Serum small molecules in fed diabetic versus fed healthy dogs, negative-mode LC-MS

Serum collected after a meal from pet dogs with naturally occurring diabetes was compared with serum from fed healthy dogs, breed-matched where possible, in negative ionization mode. Diabetic dogs lack sufficient insulin and may be on insulin or other medication.

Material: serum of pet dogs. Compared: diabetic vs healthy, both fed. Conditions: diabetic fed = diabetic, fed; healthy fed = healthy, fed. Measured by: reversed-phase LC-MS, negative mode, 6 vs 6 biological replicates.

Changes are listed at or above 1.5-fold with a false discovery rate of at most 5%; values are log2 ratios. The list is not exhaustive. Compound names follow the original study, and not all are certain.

Of 162 compounds tested, 3 were higher and 1 lower in “diabetic fed” than in “healthy fed”.

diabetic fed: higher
{"molecule": "Arachidonic acid", "log2 fold change": "+1.2", "q": 0.04}
{"molecule": "Phosphocholine", "log2 fold change": "+0.8", "q": 0.005}
{"molecule": "Glucose or Fructose", "log2 fold change": "+0.8", "q": 0.004}

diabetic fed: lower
{"name": "4-Hydroxybenzenesulfonic acid", "log2 fold change": -2.5, "q": 0.004}

Arachidonic acid, phosphocholine and glucose are higher in diabetic serum. The compound annotated as 4-hydroxybenzenesulfonic acid, lower in diabetic dogs, has the same formula as phenyl sulfate, a product of gut bacteria, and differences in diet could affect it.